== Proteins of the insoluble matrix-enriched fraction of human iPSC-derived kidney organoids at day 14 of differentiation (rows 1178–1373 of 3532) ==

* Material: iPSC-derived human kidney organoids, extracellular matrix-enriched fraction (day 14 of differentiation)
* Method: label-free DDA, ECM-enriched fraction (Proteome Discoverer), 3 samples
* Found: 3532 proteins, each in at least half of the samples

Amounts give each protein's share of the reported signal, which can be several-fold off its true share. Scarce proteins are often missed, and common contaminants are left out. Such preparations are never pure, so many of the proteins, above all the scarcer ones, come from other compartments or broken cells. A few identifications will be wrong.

Guanine nucleotide-binding protein subunit alpha-13 (GNA13) [Q14344]: 63 ppm, known location: cell membrane and melanosome; cDNA FLJ54305, highly similar to Serum paraoxonase/arylesterase 2 (PON2) [B4DKM6]: 63 ppm; Transmembrane 9 superfamily member 2 (TM9SF2) [Q99805]: 63 ppm, known location: endosome membrane and Golgi; Isovaleryl-CoA dehydrogenase, mitochondrial (IVD) [P26440]: 63 ppm, known location: mitochondrion; Cytochrome b-c1 complex subunit Rieske, mitochondrial (UQCRFS1) [P47985]: 63 ppm, known location: mitochondrion; AP-3 complex subunit beta-1 (AP3B1) [O00203]: 63 ppm, known location: cytoplasmic vesicle and clathrin-coated vesicle membrane; Nephronectin (NPNT) [Q6UXI9]: 63 ppm, detected in 2 of 3, known location: secreted and extracellular space; cytoplasmic FMR1 interacting protein 1 isoform a (CYFIP1) [X5D2F4]: 62 ppm; F-actin-capping protein subunit alpha-2 (CAPZA2) [P47755]: 62 ppm; Polypyrimidine tract-binding protein 3 (PTBP3) [O95758]: 62 ppm; Crk-like protein (CRKL) [P46109]: 62 ppm; cAMP-dependent protein kinase catalytic subunit beta (A0A0A0MS54): 62 ppm; Clathrin interactor 1 (CLINT1) [Q14677]: 62 ppm, known location: cytoplasm and perinuclear region; Methionine aminopeptidase 1 (METAP1) [P53582]: 61 ppm, known location: cytoplasm; LIM and senescent cell antigen-like-containing domain protein 1 (LIMS1) [P48059]: 61 ppm, known location: cell junction and focal adhesion; Inorganic pyrophosphatase 2, mitochondrial (PPA2) [Q9H2U2]: 61 ppm, known location: mitochondrion; Thymocyte nuclear protein 1 (THYN1) [Q9P016]: 61 ppm, known location: nucleus.
RNA binding protein fox-1 homolog 2 (RBFOX2) [O43251]: 61 ppm, known location: nucleus and cytoplasm; Src substrate cortactin (CTTN) [Q14247]: 61 ppm, known location: cytoplasm and cytoskeleton; PHD finger protein 14 (PHF14) [O94880]: 61 ppm, known location: nucleus and chromosome; SUN domain-containing protein 1 (SUN1) [A0A146IHP0]: 61 ppm; Heparan sulfate glucosamine 3-O-sulfotransferase 3A1 (HS3ST3A1) [Q9Y663]: 61 ppm, known location: Golgi; Membrane-associated progesterone receptor component 2 (PGRMC2) [O15173]: 61 ppm, known location: membrane and nucleus; Deoxyuridine 5'-triphosphate nucleotidohydrolase, mitochondrial (DUT) [P33316]: 61 ppm, known location: nucleus and mitochondrion; Aflatoxin B1 aldehyde reductase member 2 (AKR7A2) [O43488]: 60 ppm, known location: mitochondrion and Golgi; Procollagen C-endopeptidase enhancer (PCOLCE) [A4D2D2]: 60 ppm; Epididymal secretory protein E1 (NPC2) [G3V3E8]: 60 ppm; Omega-amidase NIT2 (NIT2) [Q9NQR4]: 60 ppm, known location: cytoplasm; Transducin beta-like protein 2 (TBL2) [Q9Y4P3]: 60 ppm; Villin-1 (VIL1) [P09327]: 60 ppm, known location: cytoplasm and cytoskeleton; Beta-galactosidase (GLB1) [P16278]: 60 ppm, known location: lysosome and cytoplasm; Histone acetyltransferase KAT7 (KAT7) [O95251]: 60 ppm, known location: nucleus and chromosome; Acyl-coenzyme A thioesterase 13 (ACOT13) [Q9NPJ3]: 60 ppm, known location: cytoplasm and cytosol; Saccharopine dehydrogenase-like oxidoreductase (SCCPDH) [Q8NBX0]: 60 ppm.
NADH dehydrogenase [ubiquinone] 1 beta subcomplex subunit 5, mitochondrial (NDUFB5) [O43674]: 60 ppm, known location: mitochondrion; sulfatase modifying factor 2 isoform 2 (SUMF2) [A0A0S2Z5Q3]: 59 ppm; choline transporter-like protein 2 isoform 2 (SLC44A2) [A0A088QF11]: 59 ppm, detected in 2 of 3; Serine/threonine-protein kinase VRK1 (VRK1) [Q99986]: 59 ppm, known location: nucleus and cytoplasm; Exosome RNA helicase MTR4 (MTREX) [P42285]: 59 ppm, known location: nucleus and nucleoplasm; Collapsin response mediator protein 1 isoform B (CRMP1) [X5DQV1]: 59 ppm; Dihydropteridine reductase (QDPR) [P09417]: 59 ppm; Sideroflexin-2 (SFXN2) [Q96NB2]: 59 ppm, known location: mitochondrion; Epithelial cell adhesion molecule (EPCAM) [P16422]: 59 ppm, known location: lateral cell membrane and cell junction; Nicotinamide phosphoribosyltransferase (NAMPT) [P43490]: 59 ppm, known location: nucleus and cytoplasm; Nucleolar protein 6 (NOL6) [Q9H6R4]: 59 ppm, known location: nucleus and nucleolus; Testin (TES) [Q9UGI8]: 59 ppm, known location: cytoplasm and cell junction; NADH dehydrogenase [ubiquinone] 1 alpha subcomplex subunit 6 (NDUFA6) [P56556]: 59 ppm, known location: mitochondrion; KIAA1609 protein, isoform CRA_a (KIAA1609) [D3DUL8]: 59 ppm; YTH domain-containing protein 1 (YTHDC1) [J3QR07]: 59 ppm; BOS complex subunit NOMO2 (NOMO2) [Q5JPE7]: 58 ppm, known location: endoplasmic reticulum; cDNA FLJ61387, highly similar to Homo sapiens conserved nuclear protein NHN1 (NHN1), mRNA (ZC3H18) [B4DTK7]: 58 ppm.
Ribosomal biogenesis protein LAS1L (LAS1L) [Q9Y4W2]: 58 ppm, known location: nucleus and nucleolus; U4/U6.U5 tri-snRNP-associated protein 1 (SART1) [O43290]: 58 ppm, known location: nucleus; Asparagine synthetase [glutamine-hydrolyzing] (ASNS) [P08243]: 57 ppm; Thioredoxin-related transmembrane protein 1 (TMX1) [Q9H3N1]: 57 ppm, known location: endoplasmic reticulum and mitochondrion; Microtubule-associated protein 4 (MAP4) [P27816]: 57 ppm, known location: cytoplasm and cytoskeleton; Perilipin-3 (PLIN3) [O60664]: 57 ppm, known location: lipid droplet and endosome membrane; cDNA FLJ53353, highly similar to ATP-binding cassette sub-family D member 3 (ABCD3) [B4DL07]: 57 ppm; Serine/threonine-protein phosphatase (PPP5C) [Q9BPW0]: 57 ppm; Glucosamine-6-phosphate deaminase 1 (GNPDA1) [P46926]: 57 ppm, known location: cytoplasm; Carboxypeptidase Z (CPZ) [Q66K79]: 57 ppm, known location: secreted and extracellular space; cDNA FLJ10132 fis, clone HEMBA1003046, highly similar to Mitochondrial-processing peptidase subunit beta, mitochondrial (PMPCB) [B3KM34]: 57 ppm; Zinc finger protein 22 (ZNF22) [P17026]: 56 ppm, known location: nucleus; Tubulin polymerization-promoting protein family member 3 (TPPP3) [Q9BW30]: 56 ppm, detected in 2 of 3, known location: cytoplasm and cytoskeleton; LGMN protein (LGMN) [Q6I9U9]: 56 ppm; Prolyl 3-hydroxylase 1 (P3H1) [Q32P28]: 56 ppm, known location: endoplasmic reticulum and secreted; N-acetylglucosamine-6-sulfatase (GNS) [A8K6V6]: 56 ppm; Proprotein convertase subtilisin/kexin type 5 (PCSK5) [Q92824]: 56 ppm, known location: secreted and endomembrane system.
NEDD8-conjugating enzyme Ubc12 (UBE2M) [P61081]: 56 ppm; Inactive tyrosine-protein kinase 7 (PTK7) [Q13308]: 56 ppm, known location: membrane and cell junction; Nuclear pore membrane glycoprotein 210 (NUP210) [Q8TEM1]: 56 ppm, known location: nucleus and nuclear pore complex; Histone-arginine methyltransferase CARM1 (CARM1) [Q86X55]: 55 ppm, known location: nucleus and cytoplasm; cDNA FLJ14222 fis, clone NT2RP3003992, highly similar to Nucleolar complex protein 2 homolog (NOC2L) [B3KNC3]: 55 ppm; Transmembrane protein 205 (TMEM205) [K7EM09]: 55 ppm; Neuroplastin (NPTN) [Q9Y639]: 55 ppm, known location: cell membrane and postsynaptic density; NADH dehydrogenase [ubiquinone] iron-sulfur protein 7, mitochondrial (NDUFS7) [O75251]: 55 ppm, known location: mitochondrion; Double-stranded RNA-binding protein Staufen homolog 1 (STAU1) [O95793]: 55 ppm, known location: cytoplasm and rough endoplasmic reticulum; ferrochelatase (FECH) [Q7KZA3]: 55 ppm; Mitochondrial Rho GTPase 2 (RHOT2) [Q8IXI1]: 55 ppm, known location: mitochondrion; Vesicle-fusing ATPase (NSF) [P46459]: 55 ppm, known location: cytoplasm; Cytosolic acyl coenzyme A thioester hydrolase (ACOT7) [O00154]: 55 ppm, known location: cytoplasm and cytosol; E3 ubiquitin-protein ligase UBR4 (UBR4) [Q5T4S7]: 55 ppm, known location: cytoplasm and cytoskeleton; cDNA FLJ10711 fis, clone NT2RP3000917, highly similar to 5'-3' exoribonuclease 2 (XRN2) [B3KMC9]: 55 ppm; Lysosomal acid phosphatase (ACP2) [P11117]: 55 ppm, known location: lysosome; SYNPO protein (SYNPO) [A7MD96]: 55 ppm.
peptidyl-prolyl cis-trans isomerase (PPIG) [Q6P432]: 55 ppm; 26S proteasome non-ATPase regulatory subunit 14 (PSMD14) [O00487]: 55 ppm; cDNA FLJ53449, highly similar to rRNA methyltransferase 3 (FTSJ3) [B4DKU3]: 55 ppm; ATP synthase subunit epsilon-like protein, mitochondrial (ATP5F1EP2) [Q5VTU8]: 54 ppm, known location: mitochondrion; NADH dehydrogenase [ubiquinone] 1 alpha subcomplex subunit 2 (NDUFA2) [O43678]: 54 ppm, known location: mitochondrion; cDNA FLJ76282, highly similar to Homo sapiens proteasome (prosome, macropain) 26S subunit, non-ATPase, 5 (PSMD5), mRNA (PSMD5) [A8K4T6]: 54 ppm; C-type mannose receptor 2 (MRC2) [Q9UBG0]: 54 ppm, known location: membrane; Replication factor C subunit 4 (RFC4) [P35249]: 54 ppm, known location: nucleus; DnaJ homolog subfamily C member 10 (DNAJC10) [Q8IXB1]: 54 ppm, known location: endoplasmic reticulum; AP-1 complex subunit beta-1 (AP1B1) [Q10567]: 54 ppm, known location: Golgi and cytoplasmic vesicle; Bromodomain-containing protein 1 (BRD1) [O95696]: 54 ppm, known location: nucleus and chromosome; Sterol-4-alpha-carboxylate 3-dehydrogenase, decarboxylating (NSDHL) [Q15738]: 54 ppm, known location: endoplasmic reticulum and lipid droplet; Hsp90 co-chaperone Cdc37 (CDC37) [Q16543]: 54 ppm, known location: cytoplasm; LIM and SH3 domain protein 1 (LASP1) [Q14847]: 53 ppm, known location: cytoplasm and cell cortex; hCG2025715, isoform CRA_a (A0A024R701): 53 ppm; Retinol dehydrogenase 11 (RDH11) [Q8TC12]: 53 ppm, known location: endoplasmic reticulum; Acetyl-CoA carboxylase 1 (ACACA) [Q13085]: 53 ppm, known location: cytoplasm and cytosol.
branched-chain-amino-acid aminotransferase (BCAT2) [M0QXF9]: 53 ppm; Probable bifunctional dTTP/UTP pyrophosphatase/methyltransferase protein (ASMTL) [O95671]: 53 ppm; membrane metallo-endopeptidase (MME) [B7ZKY6]: 53 ppm; Proteasome subunit beta type-3 (PSMB3) [P49720]: 53 ppm, known location: cytoplasm and nucleus; Lipoamide acyltransferase component of branched-chain alpha-keto acid dehydrogenase complex, mitochondrial (DBT) [P11182]: 53 ppm, known location: mitochondrion; Methylmalonyl-CoA mutase, mitochondrial (MMUT) [P22033]: 53 ppm, known location: mitochondrion and cytoplasm; 2'-deoxynucleoside 5'-phosphate N-hydrolase 1 (DNPH1) [H0Y8X4]: 53 ppm; Aldehyde dehydrogenase 5 family member A1 isoform C (ALDH5A1) [X5DNC0]: 53 ppm; ADP-ribosylation factor GTPase-activating protein 2 (ARFGAP2) [Q8N6H7]: 53 ppm, known location: cytoplasm and Golgi; Small nuclear ribonucleoprotein F (SNRPF) [P62306]: 52 ppm, known location: cytoplasm and cytosol; GTPase KRas (KRAS) [P01116]: 52 ppm, known location: cell membrane and endomembrane system; RNA-binding protein Musashi homolog 1 (MSI1) [O43347]: 52 ppm, known location: cytoplasm and nucleus; cDNA FLJ10050 fis, clone HEMBA1001257, highly similar to Alpha-methylacyl-CoA racemase (AMACR) [B3KM26]: 52 ppm; WD repeat-containing protein 36 (WDR36) [Q8NI36]: 52 ppm, known location: nucleus and nucleolus; von Willebrand factor A domain-containing protein 2 (VWA2) [Q5GFL6]: 52 ppm, detected in 2 of 3, known location: secreted; Serpin B9 (SERPINB9) [P50453]: 52 ppm, known location: cytoplasm; Sphingosine-1-phosphate lyase 1 (SGPL1) [O95470]: 52 ppm, known location: endoplasmic reticulum.
MYND-type zinc finger-containing chromatin reader ZMYND8 (ZMYND8) [Q9ULU4]: 52 ppm, known location: nucleus and chromosome; Unconventional myosin-Id (MYO1D) [O94832]: 52 ppm, known location: cytoplasm and perikaryon; Putative RNA-binding protein 15 (RBM15) [A0A087WWP4]: 52 ppm; Glutathione S-transferase 3, mitochondrial (MGST3) [O14880]: 52 ppm, known location: mitochondrion; Fibulin-7 (FBLN7) [Q53RD9]: 52 ppm, known location: secreted and extracellular space; Ribonucleoside-diphosphate reductase large subunit (RRM1) [P23921]: 52 ppm, known location: cytoplasm; Zinc finger protein Evi1 (MECOM) [C7FEN9]: 52 ppm; Phenylalanine--tRNA ligase alpha subunit (FARSA) [K7ER00]: 52 ppm; Peroxiredoxin-like 2A (PRXL2A) [Q9BRX8]: 52 ppm, known location: cytoplasm and secreted; Signal peptide peptidase (HM13) [Q8TCT9]: 52 ppm, known location: endoplasmic reticulum and membrane; SWI/SNF-related matrix-associated actin-dependent regulator of chromatin subfamily E member 1 (SMARCE1) [Q969G3]: 52 ppm, known location: nucleus; ADP-ribosylation factor-like protein 3 (ARL3) [P36405]: 52 ppm, known location: Golgi and cytoplasm; Protein ELYS (AHCTF1) [Q8WYP5]: 52 ppm, known location: cytoplasm and nucleus; Ribosomal RNA processing protein 1 homolog B (RRP1B) [Q14684]: 52 ppm, known location: nucleus and nucleolus; RNA-binding protein 10 (RBM10) [P98175]: 52 ppm, known location: nucleus; Zinc finger protein 280C (ZNF280C) [Q8ND82]: 51 ppm, known location: nucleus; U3 small nucleolar RNA-interacting protein 2 (RRP9) [O43818]: 51 ppm, known location: nucleus and nucleolus.
Small ribosomal subunit protein mS39 (PTCD3) [Q96EY7]: 51 ppm, known location: mitochondrion; Nicastrin (NCSTN) [Q92542]: 51 ppm, known location: membrane and cytoplasmic vesicle membrane; DNA polymerase (POLD1) [M0R2B7]: 51 ppm; Uncharacterized protein DKFZp686E1899 (TMOD3) [Q5HYL6]: 51 ppm; X-ray repair complementing defective repair in Chinese hamster cells 1, isoform CRA_b (XRCC1) [A0A024R0S8]: 51 ppm; Kynurenine--oxoglutarate transaminase 3 (KYAT3) [Q6YP21]: 51 ppm; Leukotriene A-4 hydrolase (LTA4H) [P09960]: 51 ppm, known location: cytoplasm; Mitochondrial proton/calcium exchanger protein (LETM1) [O95202]: 51 ppm, known location: mitochondrion; Collagen alpha-1(XII) chain (COL12A1) [Q99715]: 51 ppm, known location: secreted and extracellular space; Spermatid perinuclear RNA binding protein isoform 2 (STRBP) [A0A0S2Z5K8]: 51 ppm; ATP-dependent RNA helicase DDX39A (DDX39A) [O00148]: 51 ppm, known location: nucleus and cytoplasm; Large ribosomal subunit protein bL17m (MRPL17) [Q9NRX2]: 51 ppm, known location: mitochondrion; Peptidyl-prolyl cis-trans isomerase F, mitochondrial (PPIF) [P30405]: 50 ppm, known location: mitochondrion; Nucleoporin SEH1 (SEH1L) [Q96EE3]: 50 ppm, known location: chromosome and centromere; Protein phosphatase 1G (PPM1G) [O15355]: 50 ppm, known location: cytoplasm and membrane; DNA (cytosine-5)-methyltransferase 3B (DNMT3B) [Q9UBC3]: 50 ppm, known location: nucleus; cDNA FLJ75059, highly similar to Homo sapiens phosphoribosylformylglycinamidine synthase (FGAR amidotransferase) (PFAS), mRNA (PFAS) [A8K9T9]: 50 ppm.
signal peptidase complex subunit 3 homolog (S. cerevisiae), isoform CRA_a (SPCS3) [D3DP46]: 50 ppm; COP9 signalosome complex subunit 1 (GPS1) [Q13098]: 50 ppm, known location: cytoplasm and nucleus; cDNA FLJ55549, highly similar to 3-ketoacyl-CoA thiolase, peroxisomal (ACAA1) [B4DEN6]: 50 ppm; U3 small nucleolar RNA-associated protein 14 homolog A (UTP14A) [Q9BVJ6]: 50 ppm, known location: nucleus and nucleolus; Tubulin-specific chaperone D (TBCD) [J3KR97]: 50 ppm; Acyl-coenzyme A thioesterase 9, mitochondrial (ACOT9) [Q9Y305]: 50 ppm, known location: mitochondrion; Signal recognition particle subunit SRP68 (SRP68) [Q9UHB9]: 50 ppm, known location: cytoplasm and nucleus; Importin subunit alpha-7 (KPNA6) [O60684]: 50 ppm; eukaryotic translation initiation factor 4B (EIF4B) [E7EX17]: 50 ppm; cDNA, FLJ79088, highly similar to UV excision repair protein RAD23 homolog B (RAD23B) [B7ZA74]: 50 ppm; A0A087WXS7: 50 ppm; Isocitrate dehydrogenase (IDH3A) [B4DJB4]: 50 ppm; Cadherin-2 (CDH2) [P19022]: 50 ppm, known location: cell membrane and sarcolemma; A-kinase anchor protein 8-like (AKAP8L) [Q9ULX6]: 50 ppm, known location: nucleus and pml body; ATP-dependent RNA helicase DDX42 (DDX42) [Q86XP3]: 49 ppm, known location: cytoplasm and nucleus; Microfibrillar-associated protein 1 (MFAP1) [P55081]: 49 ppm, known location: nucleus; FLOT2 protein (FLOT2) [Q6FG43]: 49 ppm.
Thymidylate kinase (DTYMK) [P23919]: 49 ppm; Peptidyl-prolyl cis-trans isomerase NIMA-interacting 4 (PIN4) [Q9Y237]: 49 ppm, known location: nucleus and nucleolus; NADH dehydrogenase [ubiquinone] 1 subunit C2 (NDUFC2) [O95298]: 49 ppm, known location: mitochondrion; cDNA FLJ60617, highly similar to Mitogen-activated protein kinase kinase kinase kinase 4 (MAP4K4) [B7Z3V5]: 49 ppm; Deoxynucleotidyltransferase terminal-interacting protein 2 (DNTTIP2) [Q5QJE6]: 49 ppm, known location: nucleus and nucleolus; Integrin alpha-V (ITGAV) [P06756]: 49 ppm, known location: cell membrane and cell junction; cAMP-dependent protein kinase type I-alpha regulatory subunit (PRKAR1A) [P10644]: 49 ppm, known location: cell membrane; Endoplasmic reticulum resident protein 44 (ERP44) [Q9BS26]: 49 ppm, known location: endoplasmic reticulum; IST1 homolog (IST1) [H3BQF7]: 49 ppm; CTP synthase 2 (CTPS2) [Q9NRF8]: 49 ppm; Histone deacetylase 1 (HDAC1) [Q13547]: 48 ppm, known location: nucleus; Bleomycin hydrolase (BLMH) [Q13867]: 48 ppm, known location: cytoplasm and cytoplasmic granule; Hydroxymethylglutaryl-CoA lyase, mitochondrial (HMGCL) [P35914]: 48 ppm, known location: mitochondrion and peroxisome; nucleolysin TIA-1 isoform p40 (TIA1) [F8W8I6]: 48 ppm; Transmembrane emp24 domain-containing protein 4 (TMED4) [Q7Z7H5]: 48 ppm, known location: endoplasmic reticulum; cDNA FLJ12766 fis, clone NT2RP2001520, highly similar to Calcium-binding mitochondrial carrier protein Aralar1 (SLC25A12) [B3KMV8]: 48 ppm; Glycylpeptide N-tetradecanoyltransferase (NMT1) [Q96HI4]: 48 ppm.
Protein TFG (TFG) [Q92734]: 48 ppm, known location: endoplasmic reticulum; Protein NipSnap homolog 2 (NIPSNAP2) [O75323]: 48 ppm, known location: mitochondrion; Acylglycerol kinase, mitochondrial (AGK) [Q53H12]: 48 ppm, known location: mitochondrion; Inactive hydroxysteroid dehydrogenase-like protein 1 (HSDL1) [Q3SXM5]: 48 ppm, known location: mitochondrion; Transcriptional repressor CTCF (CTCF) [P49711]: 48 ppm, known location: nucleus and nucleoplasm; Serine hydrolase BPHL (BPHL) [Q86WA6]: 48 ppm, known location: mitochondrion; AP-2 complex subunit alpha-2 (AP2A2) [O94973]: 48 ppm, known location: cell membrane and membrane; Early endosome antigen 1 (EEA1) [Q15075]: 48 ppm, known location: cytoplasm and early endosome membrane; Uridine 5'-monophosphate synthase (UMPS) [P11172]: 48 ppm.